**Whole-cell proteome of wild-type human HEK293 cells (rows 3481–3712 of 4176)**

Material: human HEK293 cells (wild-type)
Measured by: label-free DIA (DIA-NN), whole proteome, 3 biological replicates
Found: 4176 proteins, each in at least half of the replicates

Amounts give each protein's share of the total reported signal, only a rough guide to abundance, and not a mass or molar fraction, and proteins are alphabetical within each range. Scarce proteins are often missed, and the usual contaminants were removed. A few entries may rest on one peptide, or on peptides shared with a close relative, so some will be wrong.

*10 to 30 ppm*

| Gene | Name |
| --- | --- |
| ABCD1 | ATP-binding cassette sub-family D member 1 |
| ABCF3 | ATP-binding cassette sub-family F member 3 |
| ABHD11 | sn-1-specific diacylglycerol lipase ABHD11 |
| ACTR1A | Alpha-centractin |
| ADD3 | Gamma-adducin |
| AKAP9 | A-kinase anchor protein 9 |
| AKIRIN2 | Akirin-2 |
| AKR1A1 | Aldo-keto reductase family 1 member A1 |
| APPL2 | DCC-interacting protein 13-beta |
| ARFGEF1 | Brefeldin A-inhibited guanine nucleotide-exchange protein 1 |
| ATF6B | Cyclic AMP-dependent transcription factor ATF-6 beta |
| ATXN10 | Ataxin-10 |
| B3GALT6 | Beta-1,3-galactosyltransferase 6 |
| BCKDHB | 2-oxoisovalerate dehydrogenase subunit beta, mitochondrial |
| BCL10 | B-cell lymphoma/leukemia 10 |
| BRAF | Serine/threonine-protein kinase B-raf |
| BRI3BP | BRI3-binding protein |
| BROX | BRO1 domain-containing protein BROX |
| C1orf159 | Uncharacterized protein C1orf159 |
| CARM1 | Histone-arginine methyltransferase CARM1 |
| CCDC120 | Coiled-coil domain-containing protein 120 |
| CCDC8 | Coiled-coil domain-containing protein 8 |
| CEP85 | Centrosomal protein of 85 kDa |
| CHRAC1 | Chromatin accessibility complex protein 1 |
| CLPTM1L | Lipid scramblase CLPTM1L |
| CMAS | N-acylneuraminate cytidylyltransferase |
| CMSS1 | Protein CMSS1 |
| CMTM6 | CKLF-like MARVEL transmembrane domain-containing protein 6 |
| CNOT8 | CCR4-NOT transcription complex subunit 8 |
| COMMD3 | COMM domain-containing protein 3 |
| COMT | Catechol O-methyltransferase |
| COPS5 | COP9 signalosome complex subunit 5 |
| CPT1A | Carnitine O-palmitoyltransferase 1, liver isoform |
| CREBZF | CREB/ATF bZIP transcription factor |
| CRELD2 | Protein disulfide isomerase CRELD2 |
| CSNK2B | Casein kinase II subunit beta |
| CTDP1 | RNA polymerase II subunit A C-terminal domain phosphatase |
| CUL3 | Cullin-3 |
| CUL4A | Cullin-4A |
| CUL5 | Cullin-5 |
| CYB5R1 | NADH-cytochrome b5 reductase 1 |
| DAXX | Death domain-associated protein 6 |
| DCAKD | Dephospho-CoA kinase domain-containing protein |
| DDX11 | ATP-dependent DNA helicase DDX11 |
| DDX39A | ATP-dependent RNA helicase DDX39A |
| DDX51 | ATP-dependent RNA helicase DDX51 |
| DECR2 | Peroxisomal 2,4-dienoyl-CoA reductase [(3E)-enoyl-CoA-producing] |
| DERA | Deoxyribose-phosphate aldolase |
| DERL1 | Derlin-1 |
| DHODH | Dihydroorotate dehydrogenase (quinone), mitochondrial |
| DHRS7B | Dehydrogenase/reductase SDR family member 7B |
| DHX34 | Probable ATP-dependent RNA helicase DHX34 |
| DIAPH3 | Protein diaphanous homolog 3 |
| DNAJC10 | DnaJ homolog subfamily C member 10 |
| DNMBP | Dynamin-binding protein |
| DVL2 | Segment polarity protein dishevelled homolog DVL-2 |
| DVL3 | Segment polarity protein dishevelled homolog DVL-3 |
| E2F6 | Transcription factor E2F6 |
| ECE1 | Endothelin-converting enzyme 1 |
| EHMT1 | Histone-lysine N-methyltransferase EHMT1 |
| EIF2B5 | Translation initiation factor eIF2B subunit epsilon |
| EMC9 | ER membrane protein complex subunit 9 |
| EML1 | Echinoderm microtubule-associated protein-like 1 |
| ERGIC1 | Endoplasmic reticulum-Golgi intermediate compartment protein 1 |
| ESPL1 | Separin |
| ETF1 | Eukaryotic peptide chain release factor subunit 1 |
| EXOC3 | Exocyst complex component 3 |
| EXOSC5 | Exosome complex component RRP46 |
| FAM111B | Serine protease FAM111B |
| FBXL15 | F-box/LRR-repeat protein 15 |
| FDX2 | Ferredoxin-2, mitochondrial |
| FH | Fumarate hydratase, mitochondrial |
| FRMD8 | FERM domain-containing protein 8 |
| FSD1 | Fibronectin type III and SPRY domain-containing protein 1 |
| GATC | Glutamyl-tRNA(Gln) amidotransferase subunit C, mitochondrial |
| GCA | Grancalcin |
| GHITM | Growth hormone-inducible transmembrane protein |
| GNB1L | Guanine nucleotide-binding protein subunit beta-like protein 1 |
| GOLGA4 | Golgin subfamily A member 4 |
| GOPC | Golgi-associated PDZ and coiled-coil motif-containing protein |
| GRK4 | G protein-coupled receptor kinase 4 |
| HAUS7 | HAUS augmin-like complex subunit 7 |
| HCCS | Holocytochrome c-type synthase |
| HDHD3 | Haloacid dehalogenase-like hydrolase domain-containing protein 3 |
| HEXIM2 | Protein HEXIM2 |
| HJURP | Holliday junction recognition protein |
| HK2 | Hexokinase-2 |
| HLA-B | HLA class I histocompatibility antigen, B alpha chain |
| HSCB | Iron-sulfur cluster co-chaperone protein HscB |
| HSD17B12 | Very-long-chain 3-oxoacyl-CoA reductase |
| IDE | Insulin-degrading enzyme |
| IFT172 | Intraflagellar transport protein 172 homolog |
| IGF1R | Insulin-like growth factor 1 receptor |
| IRS1 | Insulin receptor substrate 1 |
| JMJD6 | Bifunctional arginine demethylase and lysyl-hydroxylase JMJD6 |
| KAZN | Kazrin |
| KIAA1671 | Uncharacterized protein KIAA1671 |
| LANCL1 | Glutathione S-transferase LANCL1 |
| LENG9 | Leukocyte receptor cluster member 9 |
| LZIC | Protein LZIC |
| MAP2K7 | Dual specificity mitogen-activated protein kinase kinase 7 |
| MED23 | Mediator of RNA polymerase II transcription subunit 23 |
| METTL13 | eEF1A lysine and N-terminal methyltransferase |
| MGAT1 | Alpha-1,3-mannosyl-glycoprotein 2-beta-N-acetylglucosaminyltransferase |
| MIB1 | E3 ubiquitin-protein ligase MIB1 |
| MINPP1 | Multiple inositol polyphosphate phosphatase 1 |
| MORF4L2 | Mortality factor 4-like protein 2 |
| MRC2 | C-type mannose receptor 2 |
| MRM2 | rRNA methyltransferase 2, mitochondrial |
| MRPL1 | Large ribosomal subunit protein uL1m |
| MRPL28 | Large ribosomal subunit protein bL28m |
| MRPL55 | Large ribosomal subunit protein mL55 |
| MRPS26 | Small ribosomal subunit protein mS26 |
| MRPS34 | Small ribosomal subunit protein mS34 |
| MRRF | Ribosome-recycling factor, mitochondrial |
| MVB12A | Multivesicular body subunit 12A |
| MYLK | Myosin light chain kinase, smooth muscle |
| NACC1 | Nucleus accumbens-associated protein 1 |
| NCOA1 | Nuclear receptor coactivator 1 |
| NCOA6 | Nuclear receptor coactivator 6 |
| NDUFAF5 | Arginine-hydroxylase NDUFAF5, mitochondrial |
| NDUFS2 | NADH dehydrogenase [ubiquinone] iron-sulfur protein 2, mitochondrial |
| NEK9 | Serine/threonine-protein kinase Nek9 |
| NFIB | Nuclear factor 1 B-type |
| NIBAN2 | Protein Niban 2 |
| NLE1 | Notchless protein homolog 1 |
| NME3 | Nucleoside diphosphate kinase 3 |
| NOP16 | Nucleolar protein 16 |
| NPHP3 | Nephrocystin-3 |
| NR2F6 | Nuclear receptor subfamily 2 group F member 6 |
| NT5DC2 | 5'-nucleotidase domain-containing protein 2 |
| NUF2 | Kinetochore protein Nuf2 |
| NXN | Nucleoredoxin |
| ODF2 | Outer dense fiber protein 2 |
| OGA | Protein O-GlcNAcase |
| OGFOD3 | 2-oxoglutarate and iron-dependent oxygenase domain-containing protein 3 |
| PAAT | ATPase PAAT |
| PACSIN2 | Protein kinase C and casein kinase substrate in neurons protein 2 |
| PCNT | Pericentrin |
| PDK1 | [Pyruvate dehydrogenase (acetyl-transferring)] kinase isozyme 1, mitochondrial |
| PDLIM3 | PDZ and LIM domain protein 3 |
| PEF1 | Peflin |
| PGM3 | Phosphoacetylglucosamine mutase |
| PHF14 | PHD finger protein 14 |
| PHLDB2 | Pleckstrin homology-like domain family B member 2 |
| PIAS4 | E3 SUMO-protein ligase PIAS4 |
| PIK3C3 | Phosphatidylinositol 3-kinase catalytic subunit type 3 |
| PLEKHG2 | Pleckstrin homology domain-containing family G member 2 |
| PRC1 | Protein regulator of cytokinesis 1 |
| PRIM2 | DNA primase large subunit |
| PRMT1 | Protein arginine N-methyltransferase 1 |
| PRPSAP2 | Phosphoribosyl pyrophosphate synthase-associated protein 2 |
| PSME2 | Proteasome activator complex subunit 2 |
| PSPH | Phosphoserine phosphatase |
| PTK2 | Focal adhesion kinase 1 |
| PTPA | Serine/threonine-protein phosphatase 2A activator |
| PTPRA | Receptor-type tyrosine-protein phosphatase alpha |
| PTRHD1 | Putative peptidyl-tRNA hydrolase PTRHD1 |
| PTTG1 | Securin |
| PWP2 | Periodic tryptophan protein 2 homolog |
| PYGO2 | Pygopus homolog 2 |
| RAI1 | Retinoic acid-induced protein 1 |
| RCAN3 | Calcipressin-3 |
| RMI2 | RecQ-mediated genome instability protein 2 |
| RMND5A | E3 ubiquitin-protein transferase RMND5A |
| RNF166 | E3 ubiquitin-protein ligase RNF166 |
| RPL39 | Large ribosomal subunit protein eL39 |
| RWDD4 | RWD domain-containing protein 4 |
| SEC61A1 | Protein transport protein Sec61 subunit alpha isoform 1 |
| SEPTIN10 | Septin-10 |
| SEPTIN6 | Septin-6 |
| SERPINB6 | Serpin B6 |
| SERPINH1 | Serpin H1 |
| SETD1A | Histone-lysine N-methyltransferase SETD1A |
| SFT2D3 | Vesicle transport protein SFT2C |
| SH3PXD2A | SH3 and PX domain-containing protein 2A |
| SHC1 | SHC-transforming protein 1 |
| SLC39A6 | Zinc transporter ZIP6 |
| SMC6 | Structural maintenance of chromosomes protein 6 |
| SNRPB | Small nuclear ribonucleoprotein-associated proteins B and B' |
| SNX17 | Sorting nexin-17 |
| SNX5 | Sorting nexin-5 |
| SPRYD4 | SPRY domain-containing protein 4 |
| SRBD1 | S1 RNA-binding domain-containing protein 1 |
| SRFBP1 | Serum response factor-binding protein 1 |
| SS18 | Protein SSXT |
| STARD10 | START domain-containing protein 10 |
| STAU2 | Double-stranded RNA-binding protein Staufen homolog 2 |
| STK39 | STE20/SPS1-related proline-alanine-rich protein kinase |
| STXBP4 | Syntaxin-binding protein 4 |
| TACO1 | Translational activator of cytochrome c oxidase 1 |
| TAF6L | TAF6-like RNA polymerase II p300/CBP-associated factor-associated factor 65 kDa subunit 6L |
| TBL2 | Transducin beta-like protein 2 |
| TCAF1 | TRPM8 channel-associated factor 1 |
| TDRP | Testis development-related protein |
| TENT2 | Poly(A) RNA polymerase GLD2 |
| TIMM44 | Mitochondrial import inner membrane translocase subunit TIM44 |
| TM7SF2 | Delta(14)-sterol reductase TM7SF2 |
| TMED8 | Protein TMED8 |
| TMEM129 | E3 ubiquitin-protein ligase TM129 |
| TMEM201 | Transmembrane protein 201 |
| TMEM33 | Transmembrane protein 33 |
| TMSB10 | Thymosin beta-10 |
| TNRC18 | Trinucleotide repeat-containing gene 18 protein |
| TOM1L1 | TOM1-like protein 1 |
| TRAPPC11 | Trafficking protein particle complex subunit 11 |
| TRAPPC2L | Trafficking protein particle complex subunit 2-like protein |
| TRIM33 | E3 ubiquitin-protein ligase TRIM33 |
| TRUB1 | Pseudouridylate synthase TRUB1 |
| TUBGCP2 | Gamma-tubulin complex component 2 |
| TXNL4A | Thioredoxin-like protein 4A |
| UACA | Uveal autoantigen with coiled-coil domains and ankyrin repeats |
| UBE2C | Ubiquitin-conjugating enzyme E2 C |
| UBE2V2 | Ubiquitin-conjugating enzyme E2 variant 2 |
| UBR5 | E3 ubiquitin-protein ligase UBR5 |
| UNK | RING finger protein unkempt homolog |
| UQCC4 | Ubiquinol-cytochrome c reductase complex assembly factor 4 |
| USP11 | Ubiquitin carboxyl-terminal hydrolase 11 |
| USP54 | Ubiquitin carboxyl-terminal hydrolase 54 |
| VEZF1 | Vascular endothelial zinc finger 1 |
| VPS16 | Vacuolar protein sorting-associated protein 16 homolog |
| VPS4B | Vacuolar protein sorting-associated protein 4B |
| WDR11 | WD repeat-containing protein 11 |
| WDR26 | WD repeat-containing protein 26 |
| WDR44 | WD repeat-containing protein 44 |
| WDR83 | WD repeat domain-containing protein 83 |
| XPC | DNA repair protein complementing XP-C cells |
| YTHDF2 | YTH domain-containing family protein 2 |
| ZMYM2 | Zinc finger MYM-type protein 2 |
| ZNF512B | Zinc finger protein 512B |
| ZNF644 | Zinc finger protein 644 |
| ZW10 | Centromere/kinetochore protein zw10 homolog |